Interferon-gamma response of human HAP1 cells lacking TAP2

HAP1 cells with a knockout of TAP2, one half of the transporter that supplies peptides to HLA class I molecules in the endoplasmic reticulum, were treated with interferon-gamma (20 IU/ml for 24 h) and compared with untreated knockout cells. The comparison asks whether the cytokine can still amplify the remaining antigen-presentation machinery when the transporter is broken.

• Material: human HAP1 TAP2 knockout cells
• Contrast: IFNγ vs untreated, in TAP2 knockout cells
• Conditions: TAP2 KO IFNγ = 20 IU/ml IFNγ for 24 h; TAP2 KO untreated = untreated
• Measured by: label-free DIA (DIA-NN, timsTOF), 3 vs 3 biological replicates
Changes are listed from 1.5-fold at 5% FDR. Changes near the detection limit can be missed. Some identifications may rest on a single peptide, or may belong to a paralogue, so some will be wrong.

Of 8311 proteins tested, 70 were higher and 1 lower in “TAP2 KO IFNγ” than in “TAP2 KO untreated”.

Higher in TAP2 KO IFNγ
• IFITM1 – Interferon-induced transmembrane protein 1 [P13164] | 12-fold, 3/3 agree
• PSMB9 – Proteasome subunit beta type-9 [P28065] | 8.6-fold, 3/3 agree
• PSMB10 – Proteasome subunit beta type-10 [P40306] | 6-fold, 3/3 agree
• WARS1 – Tryptophan--tRNA ligase, cytoplasmic [P23381] | 5.8-fold, 3/3 agree
• TAP1 – Antigen peptide transporter 1 [Q03518] | 5.5-fold, 3/3 agree
• UBE2L6 – Ubiquitin/ISG15-conjugating enzyme E2 L6 [O14933] | 5.3-fold, 3/3 agree
• TAPBP – Tapasin [O15533] | 5.2-fold, 3/3 agree
• STAT1 – Signal transducer and activator of transcription 1-alpha/beta [P42224] | 4.7-fold, 3/3 agree
• HLA-H – Putative HLA class I histocompatibility antigen, alpha chain H [P01893] | 4.2-fold, 3/3 agree
• APOL2 – Apolipoprotein L2 [Q9BQE5] | 4-fold, 3/3 agree
• HLA-B – HLA class I histocompatibility antigen, B alpha chain [P01889] | 3.7-fold, 3/3 agree
• HLA-C – HLA class I histocompatibility antigen, C alpha chain [P10321] | 3.5-fold, 3/3 agree
• FBXL12 – F-box/LRR-repeat protein 12 [Q9NXK8] | 3.3-fold, 3/3 agree
• MED7 – Mediator of RNA polymerase II transcription subunit 7 [O43513] | 3-fold, 3/3 agree
• DTX3L – E3 ubiquitin-protein ligase DTX3L [Q8TDB6] | 3-fold, 3/3 agree
• PSME2 – Proteasome activator complex subunit 2 [Q9UL46] | 2.8-fold, 3/3 agree
• CA13 – Carbonic anhydrase 13 [Q8N1Q1] | 2.8-fold, 3/3 agree
• B2M – Beta-2-microglobulin [P61769] | 2.6-fold, 3/3 agree
• CDC42SE2 – CDC42 small effector protein 2 [Q9NRR3] | 2.6-fold, 3/3 agree
• ISG15 – Ubiquitin-like protein ISG15 [P05161] | 2.6-fold, 3/3 agree
• PSME1 – Proteasome activator complex subunit 1 [Q06323] | 2.5-fold, 3/3 agree
• PSRC1 – Proline/serine-rich coiled-coil protein 1 [Q6PGN9] | 2.3-fold, 3/3 agree
• HLA-A – HLA class I histocompatibility antigen, A alpha chain [P04439] | 2.3-fold, 3/3 agree
• OSTM1 – Osteopetrosis-associated transmembrane protein 1 [Q86WC4] | 2.3-fold, 3/3 agree
• SAMHD1 – Deoxynucleoside triphosphate triphosphohydrolase SAMHD1 [Q9Y3Z3] | 2.2-fold, 3/3 agree
• CAPN5 – Calpain-5 [O15484] | 2.2-fold, 3/3 agree
• ACBD7 – Acyl-CoA-binding domain-containing protein 7 [Q8N6N7] | 2.2-fold, 3/3 agree
• PML – Protein PML [P29590] | 2.1-fold, 3/3 agree
• IFIH1 – Interferon-induced helicase C domain-containing protein 1 [Q9BYX4] | 2.1-fold, 3/3 agree
• ERAP1 – Endoplasmic reticulum aminopeptidase 1 [Q9NZ08] | 2.1-fold, 3/3 agree
• PARP14 – Protein mono-ADP-ribosyltransferase PARP14 [Q460N5] | 2.1-fold, 3/3 agree
• APOBEC3F – DNA dC->dU-editing enzyme APOBEC-3F [Q8IUX4] | 2.1-fold, 3/3 agree
• PARP9 – Protein mono-ADP-ribosyltransferase PARP9 [Q8IXQ6] | 2-fold, 3/3 agree
• DLX5 – Homeobox protein DLX-5 [P56178] | 2-fold, 3/3 agree
• ZNHIT3 – Zinc finger HIT domain-containing protein 3 [Q15649] | 2-fold, 3/3 agree
• LAP3 – Cytosol aminopeptidase [P28838] | 2-fold, 3/3 agree
• TRIM21 – E3 ubiquitin-protein ligase TRIM21 [P19474] | 1.9-fold, 3/3 agree
• TOMM6 – Mitochondrial import receptor subunit TOM6 homolog [Q96B49] | 1.9-fold, 3/3 agree
• NDUFA4 – Cytochrome c oxidase subunit NDUFA4 [O00483] | 1.9-fold, 3/3 agree
• SP110 – Sp110 nuclear body protein [Q9HB58] | 1.8-fold, 3/3 agree
• RBMS1 – RNA-binding motif, single-stranded-interacting protein 1 [P29558] | 1.8-fold, 3/3 agree
• POMP – Proteasome maturation protein [Q9Y244] | 1.8-fold, 3/3 agree
• RNF121 – E3 ubiquitin ligase RNF121 [Q9H920] | 1.8-fold, 3/3 agree
• RPL29 – Large ribosomal subunit protein eL29 [P47914] | 1.8-fold, 3/3 agree
• MCFD2 – Multiple coagulation factor deficiency protein 2 [Q8NI22] | 1.8-fold, 3/3 agree
• GLUL – Glutamine synthetase [P15104] | 1.8-fold, 3/3 agree
• COX7A2 – Cytochrome c oxidase subunit 7A2, mitochondrial [P14406] | 1.8-fold, 3/3 agree
• ATP5MK – ATP synthase F(0) complex subunit k, mitochondrial [Q96IX5] | 1.7-fold, 3/3 agree
• CNBP – CCHC-type zinc finger nucleic acid binding protein [P62633] | 1.7-fold, 3/3 agree
• CALM1/CALM2/CALM3 – Calmodulin-1 [P0DP23] | 1.7-fold, 3/3 agree
• IER3IP1 – Immediate early response 3-interacting protein 1 [Q9Y5U9] | 1.7-fold, 3/3 agree
• OSTC – Oligosaccharyltransferase complex subunit OSTC [Q9NRP0] | 1.7-fold, 3/3 agree
• SNAPIN – SNARE-associated protein Snapin [O95295] | 1.7-fold, 3/3 agree
• MT-ATP8 – ATP synthase F(0) complex subunit 8 [P03928] | 1.7-fold, 3/3 agree
• NUB1 – NEDD8 ultimate buster 1 [Q9Y5A7] | 1.7-fold, 3/3 agree
• TPD52 – Tumor protein D52 [P55327] | 1.6-fold, 3/3 agree
• IFI30 – Gamma-interferon-inducible lysosomal thiol reductase [P13284] | 1.6-fold, 3/3 agree
• IGFBP2 – Insulin-like growth factor-binding protein 2 [P18065] | 1.6-fold, 3/3 agree
• SQOR – Sulfide:quinone oxidoreductase, mitochondrial [Q9Y6N5] | 1.6-fold, 3/3 agree
• RNF181 – E3 ubiquitin-protein ligase RNF181 [Q9P0P0] | 1.6-fold, 3/3 agree
• MYO5B – Unconventional myosin-Vb [Q9ULV0] | 1.6-fold, 3/3 agree
• PARP12 – Protein mono-ADP-ribosyltransferase PARP12 [Q9H0J9] | 1.5-fold, 3/3 agree
• TOMM5 – Mitochondrial import receptor subunit TOM5 homolog [Q8N4H5] | 1.5-fold, 2/2 agree
• GADD45GIP1 – Large ribosomal subunit protein mL64 [Q8TAE8] | 1.5-fold, 3/3 agree
• RPL37A – Large ribosomal subunit protein eL43 [P61513] | 1.5-fold, 3/3 agree
• UQCR10 – Cytochrome b-c1 complex subunit 9 [Q9UDW1] | 1.5-fold, 3/3 agree
• COPZ1 – Coatomer subunit zeta-1 [P61923] | 1.5-fold, 3/3 agree
• HMGN3 – High mobility group nucleosome-binding domain-containing protein 3 [Q15651] | 1.5-fold, 3/3 agree
• TAX1BP3 – Tax1-binding protein 3 [O14907] | 1.5-fold, 3/3 agree
• STAT2 – Signal transducer and activator of transcription 2 [P52630] | 1.5-fold, 3/3 agree

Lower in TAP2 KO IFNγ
• SLC35B1 – Solute carrier family 35 member B1 [P78383] | 1.8-fold, 3/3 agree

Nearly all changes are increases, and the largest are classic interferon-stimulated genes: IFITM1, immunoproteasome subunits PSMB9 and PSMB10, PSME1 and PSME2, TAP1, tapasin, HLA class I chains, beta-2-microglobulin, STAT1, ISG15 with UBE2L6, and the viral RNA sensor IFIH1. HLA-H is a pseudogene whose signal likely reflects peptides shared with other HLA class I chains.